Title: Proteome of washed human spermatozoa from healthy fertile men [1-298 of 2092]

Spermatozoa were pelleted from the semen of healthy, normozoospermic fertile men and washed three times in phosphate-buffered saline, then lysed and analysed by label-free shotgun proteomics. Mature sperm are transcriptionally silent cells with a compacted nucleus, an acrosome and a mitochondria-rich flagellum. Spectral counting (NSAF) estimates relative molar abundance.

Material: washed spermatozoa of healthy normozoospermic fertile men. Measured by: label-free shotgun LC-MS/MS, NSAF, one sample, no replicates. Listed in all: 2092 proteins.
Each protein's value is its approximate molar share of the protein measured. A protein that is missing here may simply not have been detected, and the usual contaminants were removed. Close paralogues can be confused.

Rank	Symbol	Share (%)
1	KLK3	1.9
2	ACP3	1.7
3	H2BC1	1.6
4	H4C1	1.2
5	SEMG1	1.1
6	GSTM3	0.83
7	A0A0A0MTN3	0.83
8	SPANXA1	0.75
9	GAPDHS	0.74
10	PAEP	0.74
11	ODF1	0.68
12	TUBB4B	0.68
13	MT-CO2	0.68
14	SEMG2	0.67
15	ROPN1	0.63
16	ROPN1B	0.62
17	AKAP4	0.6
18	CST4	0.59
19	CKB	0.51
20	AZGP1	0.48
21	TUBB4A	0.44
22	PRDX6	0.43
23	CST3	0.43
24	PRM2	0.42
25	PPIA	0.41
26	TUBA4A	0.41
27	A0A087WT12	0.39
28	TUBA1B	0.39
29	MSMB	0.38
30	CLU	0.36
31	H2AC1	0.36
32	TGM4	0.35
33	SPANXB1	0.35
34	H2BC12	0.34
35	TPI1	0.33
36	CPE	0.32
37	MTCH2	0.32
38	SORD	0.32
39	GPX4	0.31
40	CAMP	0.3
41	GAPDH	0.3
42	ACRV1	0.3
43	TIMP1	0.29
44	RAB2A	0.28
45	CRISP1	0.28
46	H2AX	0.28
47	ACTG1	0.27
48	PKM	0.26
49	HSPE1	0.26
50	PARK7	0.25
51	GSTP1	0.25
52	MDH2	0.25
53	MIF	0.25
54	PFN1	0.25
55	PRDX5	0.25
56	PSMA5	0.24
57	ATP5F1B	0.24
58	ZPBP	0.23
59	VDAC3	0.23
60	ARF5	0.22
61	ENO1	0.22
62	EEF1A1	0.22
63	BANF2	0.22
64	PSMB3	0.22
65	LTF	0.21
66	DYNLL2	0.21
67	HBB	0.21
68	A0A0B4J269	0.21
69	CDC42	0.2
70	B2M	0.2
71	H2AJ	0.2
72	SPACA1	0.2
73	HINT1	0.2
74	PEBP4	0.2
75	HSPB1	0.2
76	ALDOA	0.19
77	PGAM2	0.19
78	PGK2	0.19
79	H2AB2	0.19
80	PRDX1	0.19
81	DECR1	0.19
82	SSBP1	0.19
83	AK1	0.19
84	PEBP1	0.19
85	NMES1	0.18
86	HBA1	0.18
87	SERPINA5	0.18
88	SCCPDH	0.18
89	H2AC20	0.18
90	IGKC	0.18
91	H2AB1	0.18
92	TMCO2	0.18
93	TXN	0.18
94	RAB2B	0.18
95	SPACA9	0.18
96	IZUMO4	0.17
97	PFN3	0.17
98	ATP5PD	0.17
99	ACRBP	0.17
100	PDHB	0.17
101	PRDX2	0.17
102	MPC2	0.16
103	COX5A	0.16
104	ASRGL1	0.16
105	TMEM89	0.16
106	PSMB4	0.16
107	IDH1	0.16
108	FAM209A	0.16
109	NDRG1	0.16
110	GLO1	0.16
111	ACR	0.16
112	ATP5F1A	0.16
113	CNDP2	0.15
114	PSMB2	0.15
115	HSPA2	0.15
116	MENT	0.15
117	RHOA	0.15
118	RHOC	0.15
119	CLIC1	0.15
120	CFAP20	0.15
121	PGC	0.15
122	F8W6Z3	0.15
123	SLC25A31	0.14
124	PSMB5	0.14
125	YWHAE	0.14
126	PLA2G2A	0.14
127	PPIAL4F	0.14
128	PPIAL4A	0.14
129	PPIAL4H	0.14
130	AKR1B1	0.14
131	H0YAM0	0.14
132	HSP90AA1	0.14
133	PSMA3	0.13
134	SERPINA1	0.13
135	SOD1	0.13
136	RAB11B	0.13
137	H2AZ1	0.13
138	IMPA1	0.13
139	SPACA3	0.13
140	AKR1A1	0.13
141	LYZL4	0.13
142	CRYAB	0.13
143	SPESP1	0.13
144	CAPZA3	0.13
145	RAB27A	0.13
146	ISOC2	0.13
147	HPRT1	0.13
148	EEF1G	0.13
149	RPS17	0.13
150	SDHB	0.13
151	ARMC12	0.13
152	LDHA	0.13
153	SPA17	0.12
154	CYCS	0.12
155	SPINT3	0.12
156	A0A024R6I7	0.12
157	H0Y454	0.12
158	SPMIP6	0.12
159	P3R3URF	0.12
160	AGR2	0.12
161	PSMB1	0.12
162	ARL1	0.12
163	RAB11A	0.12
164	CIMAP1A	0.12
165	ELOC	0.12
166	CYB5R2	0.12
167	PSMA2	0.12
168	BANF1	0.12
169	PGK1	0.12
170	PDIA3	0.12
171	CCT2	0.11
172	RAB14	0.11
173	ODF2	0.11
174	HSD17B10	0.11
175	TMED10	0.11
176	PATE1	0.11
177	SYPL1	0.11
178	K7EIX4	0.11
179	HSP90AB1	0.11
180	CBR1	0.11
181	ATP5ME	0.11
182	LGALS3BP	0.11
183	GSTO2	0.11
184	GLUL	0.11
185	G3V2K7	0.11
186	MDH1	0.11
187	NME2	0.11
188	SOD2	0.11
189	PTGDS	0.11
190	DCXR	0.11
191	ELOB	0.11
192	EDDM3B	0.1
193	CAPZB	0.1
194	PGAM1	0.1
195	DPCD	0.1
196	SPON2	0.1
197	H3-7	0.1
198	DYNLL1	0.1
199	BLVRB	0.1
200	PSMA7	0.1
201	ADH5	0.1
202	AKAP3	0.1
203	LCP1	0.1
204	APCS	0.1
205	ACOT13	0.1
206	LDHB	0.1
207	FAM209B	0.1
208	GSTM1	0.1
209	SLC25A10	0.1
210	RAC1	0.1
211	LGALS3	0.099
212	CS	0.099
213	LMAN2	0.098
214	RPS24	0.098
215	RAB3B	0.097
216	CRISP2	0.097
217	PHB2	0.096
218	FTMT	0.095
219	KLK2	0.095
220	PSMB7	0.095
221	FH	0.095
222	ACTRT2	0.095
223	ATP5PO	0.094
224	ACTBL2	0.094
225	HSPA1B	0.094
226	PTGES3	0.094
227	RPS15A	0.094
228	RNH1	0.094
229	CCT7	0.093
230	RAB3D	0.093
231	CFL1	0.093
232	ECM1	0.093
233	RPS8	0.093
234	ANXA1	0.093
235	PSMA8	0.093
236	D6RAX6	0.092
237	PHB	0.092
238	RAB27B	0.092
239	PRKAR1A	0.091
240	ARL8B	0.091
241	LAP3	0.091
242	ATP5MF	0.09
243	RUVBL2	0.09
244	UQCRC2	0.09
245	NME5	0.089
246	RUVBL1	0.089
247	TUBB3	0.089
248	SOD3	0.089
249	UBE2N	0.089
250	ANXA3	0.088
251	NUDT2	0.088
252	H2BK1	0.088
253	S100A8	0.088
254	SEC11A	0.088
255	SFN	0.087
256	NIPSNAP3A	0.087
257	RPLP0	0.087
258	GLIPR1L1	0.087
259	GSTT1	0.087
260	PPA1	0.087
261	YWHAQ	0.087
262	RPS3	0.086
263	PSMA1	0.086
264	RAB1B	0.086
265	TEX101	0.086
266	H0YKW5	0.086
267	PPIB	0.086
268	REG3G	0.085
269	CIMIP2A	0.085
270	UCHL3	0.085
271	PSME1	0.085
272	NUCB2	0.084
273	E7EQR4	0.084
274	SPATA19	0.084
275	IGLC7	0.084
276	TMED2	0.084
277	CCT4	0.084
278	ABHD10	0.084
279	NUTF2	0.083
280	U3KQA9	0.083
281	HINT2	0.083
282	GGH	0.083
283	GK2	0.082
284	SPMIP8	0.082
285	EIF6	0.082
286	SMS	0.082
287	PPP2CA	0.082
288	RPS9	0.082
289	TMED7	0.082
290	HDDC2	0.082
291	LYZL2	0.082
292	LPL	0.082
293	ETFB	0.081
294	FUNDC2	0.081
295	TIMP2	0.081
296	PRSS8	0.081
297	K7EID3	0.081
298	FSCN3	0.081

Sperm proteins rank highly: protamine-2 and histones of the compacted nucleus, SPANX proteins, the flagellar components ODF1, AKAP4 and ropporins, acrosomal SP-10, and glycolytic testis-specific GAPDHS. Seminal fluid proteins such as prostate-specific antigen, prostatic acid phosphatase and the semenogelins also sit near the top despite washing; prostate-specific antigen ranks first. This reflects residual seminal plasma or proteins bound to the sperm surface, so these should not be read as sperm-made proteins.